# Mus musculus Csnk2a2 (Casein kinase II subunit alpha') (entries 1 to 163 of 326)

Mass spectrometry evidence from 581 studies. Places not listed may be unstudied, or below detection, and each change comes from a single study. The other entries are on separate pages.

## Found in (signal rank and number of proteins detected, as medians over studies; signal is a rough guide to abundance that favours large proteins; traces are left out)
- sperm; no. 390 of 4200 (3 studies, 380 to 650)
- cerebral microvessels; no. 400 of 2300 (1 study)
- LM3 cells; no. 810 of 5800 (1 study)
- round spermatids; no. 780 of 5200 (1 study)
- retinal progenitor cells; no. 780 of 4700 (1 study)
- B16-F10 cells; no. 980 of 7400 (1 study)
- small cell lung cancer cells; no. 890 of 5700 (1 study)
- posterior presomitic mesoderm; no. 1000 of 7400 (1 study)
- spinal cord stem cell cultures; no. 860 of 4900 (1 study)
- tendon; no. 600 of 2300 (1 study)
- LLC cells; no. 970 of 5500 (1 study)
- testis; no. 990 of 5500 (8 studies, middle half 850 to 1300)
- primary neurons; no. 1300 of 9200 (1 study)
- mIMCD-3 cells; no. 980 of 5100 (2 studies, 960 to 990)
- NSC-34 cells; no. 1100 of 6300 (1 study)
- pericytes; no. 1000 of 5000 (1 study)
- MutuDC cells; no. 1200 of 6400 (1 study)
- oocytes and preimplantation embryos; no. 770 of 2600 (1 study)
- lung adenocarcinoma cells; no. 1100 of 5500 (1 study)
- cancer-associated fibroblasts; no. 1200 of 5500 (1 study)
- anterior presomitic mesoderm; no. 1400 of 7500 (1 study)
- paw skin; no. 1300 of 6900 (2 studies, 1100 to 1600)
- head; no. 1200 of 5800 (1 study)
- midbrain; no. 1100 of 5100 (1 study)
- kidney medullary cells; no. 1100 of 4200 (1 study)
- hippocampal neurons; no. 1400 of 7300 (2 studies, 1300 to 1600)
- Pfa1 cells; no. 1100 of 4100 (1 study)
- MPC3 cells; no. 850 of 2500 (1 study)
- gastruloids; no. 1200 of 5000 (1 study)
- forebrain excitatory neurons; no. 1200 of 4700 (1 study)
- B16 cells; no. 1300 of 5600 (1 study)
- somites; no. 1500 of 7500 (1 study)
- cultured microglia; no. 1500 of 7000 (1 study)
- morula; no. 1200 of 4300 (2 studies, 940 to 1400)
- hippocampal CA pyramidal cell layer; no. 1100 of 3800 (1 study)
- RIL-175 cells; no. 800 of 1900 (1 study)
- glomeruli; no. 1800 of 9700 (1 study)
- BV-2 cells; no. 1400 of 6000 (5 studies, 960 to 2200)
- 8-cell embryo; no. 1200 of 3900 (2 studies, 980 to 1400)
- mammary tumor cells; no. 980 of 2700 (1 study)
- neural retina; no. 1500 of 6200 (2 studies, 1300 to 1700)
- dentate gyrus granule cell layer; no. 1200 of 3700 (1 study)
- spermatogonia; no. 1300 of 4600 (1 study)
- immortalized macrophages; no. 1300 of 4900 (1 study)
- Y1 cells; no. 1100 of 3400 (1 study)
- astrocytes; no. 1600 of 6800 (2 studies, 1200 to 2000)
- Ba/F3 cells; no. 1400 of 4900 (3 studies, 1000 to 1800)
- fibroblasts; no. 1500 of 6400 (2 studies, 1200 to 1900)
- MIN6 cells; no. 1500 of 5600 (2 studies, 780 to 2100)
- thalamus; no. 1800 of 8800 (1 study)
- striatum; no. 1400 of 5400 (8 studies, middle half 1200 to 1700)
- cultured hippocampal neurons; no. 1300 of 4400 (1 study)
- cortical cultures; no. 1300 of 4200 (1 study)
- NIH-3T3 cells; no. 1400 of 4900 (7 studies, 1100 to 2600)
- C2C12 cells; no. 1500 of 6100 (2 studies, 1200 to 1900)
- prefrontal cortex; no. 1500 of 5600 (4 studies, 1200 to 3300)
- dentate gyrus; no. 1200 of 3800 (2 studies, 980 to 1500)
- CLU177 cells; no. 1300 of 4100 (1 study)
- B cells; no. 1600 of 6800 (2 studies, 1600 to 1700)
- mixed forebrain culture; no. 1200 of 3300 (1 study)
- blood myeloid cells; no. 1600 of 6000 (1 study)
- blood plasma; no. 1000 of 2400 (1 study)
- pluripotent stem cells; no. 1700 of 7000 (1 study)
- 4-cell embryo; no. 1200 of 3600 (2 studies, 950 to 1500)
- 2-cell embryo; no. 980 of 2200 (1 study)
- cortical cultures (Mus musculus with Human alphaherpesvirus 1); no. 1300 of 4100 (1 study)
- forepaw; no. 1200 of 3500 (1 study)
- pre-B cells; no. 1200 of 3100 (1 study)
- spinal cord macrophages; no. 1900 of 8400 (1 study)
- Hoxb8 progenitor cells; no. 1500 of 4800 (1 study)
- liver sinusoidal endothelial cells; no. 1700 of 6500 (1 study)
- Neuro-2a cells; no. 1800 of 6900 (3 studies, 1500 to 2600)
- immortalized bone marrow-derived macrophages; no. 1500 of 5100 (3 studies, 1200 to 1800)
- bone marrow; no. 1700 of 6200 (3 studies, 1700 to 2700)
- hematopoietic progenitor cells; no. 1700 of 6600 (1 study)
- KPK cells; no. 1300 of 3700 (1 study)
- MH22a cells; no. 1700 of 6300 (1 study)
- mini-oocytes; no. 1700 of 6000 (1 study)
- Hepa 1-6 cells; no. 1700 of 6100 (2 studies, 1600 to 1800)
- intestinal organoids; no. 1600 of 5300 (2 studies, 1100 to 2100)
- neocortex; no. 1600 of 5100 (1 study)
- brain; no. 1600 of 5000 (42 studies, middle half 1400 to 2000)
- GT1-7 cells; no. 1400 of 3700 (1 study)
- Th2 cells; no. 1900 of 7200 (2 studies)
- forebrain; no. 1900 of 7600 (1 study)
- CD8+ T cells; no. 1800 of 6500 (15 studies, middle half 1400 to 2100)
- embryonic stem cells; no. 1600 of 5000 (25 studies, middle half 1300 to 2100)
- MEF cells; no. 1600 of 5100 (1 study)
- back skin; no. 1300 of 3600 (1 study)
- C2C12 myoblasts; no. 930 of 1700 (1 study)
- T cells; no. 1800 of 6100 (3 studies, 1400 to 2100)
- cortical neurons (Mus musculus with West Nile virus); no. 1600 of 4800 (1 study)
- embryo head; no. 1900 of 7400 (1 study)
- blastocyst; no. 1500 of 4300 (4 studies, 1300 to 1700)
- colon (Mus musculus with Citrobacter rodentium); no. 1600 of 4700 (1 study)
- muscle satellite cells; no. 1200 of 2700 (1 study)
- embryonic fibroblasts; no. 1600 of 5000 (25 studies, middle half 1200 to 2000)
- TtT/GF cells; no. 1000 of 2000 (1 study)
- podocytes; no. 1700 of 5500 (2 studies, 1500 to 1900)
- inhibitory forebrain neurons; no. 1400 of 3800 (1 study)
- lens; no. 1300 of 3100 (2 studies, 950 to 1600)
- activated splenocytes; no. 1700 of 5000 (1 study)
- CD4+ T cells; no. 2000 of 7100 (7 studies, 1300 to 2600)
- blood progenitor cells; no. 2100 of 8300 (1 study)
- neural stem cells; no. 1500 of 4000 (3 studies, 1000 to 2100)
- hippocampus; no. 1500 of 4300 (39 studies, middle half 1300 to 1900)
- mast cells; no. 1900 of 6600 (1 study)
- activated T cells; no. 1100 of 2300 (1 study)
- MII oocytes; no. 1700 of 5200 (3 studies, 1200 to 2900)
- neuroblastoma tumor; no. 2200 of 8200 (2 studies, 1800 to 2500)
- cytotoxic T cells; no. 1900 of 6600 (5 studies, 1700 to 2200)
- reticulocytes; no. 1100 of 2000 (1 study)
- pancreatic cancer organoids; no. 1700 of 5100 (1 study)
- skin; no. 1800 of 5400 (2 studies, 1300 to 2300)
- lung neutrophils; no. 1600 of 4200 (1 study)
- cerebral cortex; no. 1600 of 4500 (15 studies, middle half 1300 to 1700)
- neural progenitor cells; no. 1700 of 4600 (2 studies, 1600 to 1800)
- AML12 cells; no. 1600 of 4100 (3 studies, 1400 to 2100)
- hypothalamus; no. 1900 of 6000 (7 studies, 1300 to 2700)
- J774A.1 cells; no. 1900 of 5900 (1 study)
- nucleus accumbens; no. 1500 of 3600 (2 studies, 1300 to 1600)
- Pfa1 embryonic fibroblasts; no. 1300 of 2800 (1 study)
- late 2-cell embryo; no. 1800 of 5200 (2 studies, 1500 to 2100)
- spinal cord neural stem cells; no. 1800 of 5400 (1 study)
- gonadal adipose tissue; no. 2000 of 6400 (1 study)
- nucleus pulposus; no. 1600 of 4300 (1 study)
- preMegE bone marrow progenitors; no. 1600 of 4200 (1 study)
- activated CD4+ T cells; no. 1700 of 4600 (2 studies, 1300 to 2100)
- cortex; no. 1500 of 3400 (2 studies, 1300 to 1600)
- activated B cells; no. 2200 of 7800 (2 studies)
- sciatic nerve; no. 2000 of 6400 (5 studies, 1500 to 3100)
- cortical neurons; no. 1800 of 5200 (8 studies, middle half 1200 to 2000)
- frontal cortex; no. 1900 of 5400 (2 studies, 1500 to 2300)
- microglia; no. 2000 of 6000 (9 studies, middle half 1600 to 2500)
- BMA3.1A7 cells; no. 1900 of 5500 (1 study)
- spleen B cells; no. 2000 of 5900 (2 studies, 1500 to 2400)
- retina; no. 1700 of 4500 (9 studies, middle half 1400 to 2000)
- bEnd.3 cells; no. 1900 of 5300 (2 studies, 1500 to 2200)
- CT26 cells; no. 1200 of 2100 (1 study)
- colon; no. 2200 of 7500 (5 studies, 2000 to 3600)
- thymus; no. 2300 of 7800 (3 studies, 1200 to 2600)
- peritoneal macrophages; no. 2200 of 6800 (1 study)
- full-grown oocytes; no. 1500 of 3200 (2 studies, 1400 to 1600)
- natural killer cells; no. 1800 of 4600 (2 studies, 1600 to 1900)
- ML-1 cells; no. 2200 of 7000 (1 study)
- cerebellum; no. 1900 of 5500 (9 studies, middle half 1500 to 2200)
- 1-cell embryo; no. 1300 of 2500 (1 study)
- preCFU-E bone marrow progenitors; no. 1800 of 4400 (1 study)
- iKras PDAC cells; no. 1900 of 5100 (1 study)
- NCU10K cells; no. 1600 of 3600 (1 study)
- kidney glomerulus; no. 2500 of 8800 (1 study)
- bone marrow-derived macrophages; no. 2100 of 6200 (7 studies, 1700 to 2800)
- calvarial osteoblasts; no. 1900 of 4800 (1 study)
- Hoxb8-derived macrophages; no. 1900 of 5100 (2 studies, 1900 to 2000)
- pancreatic islets; no. 2300 of 7200 (4 studies, 1600 to 3000)
- KP-1 cells; no. 1700 of 3600 (1 study)
- fetal liver HSPCs; no. 1700 of 3800 (1 study)
- reprogrammed hepatocytes; no. 1700 of 3800 (1 study)
- jejunum; no. 2400 of 7600 (2 studies, 2100 to 2800)
- lung fibroblasts; no. 2400 of 7100 (1 study)
- 3T3-L1 adipocytes; no. 1500 of 3000 (1 study)
- large intestine; no. 2400 of 7300 (1 study)
- Hoxb8-derived neutrophils; no. 1800 of 3900 (1 study)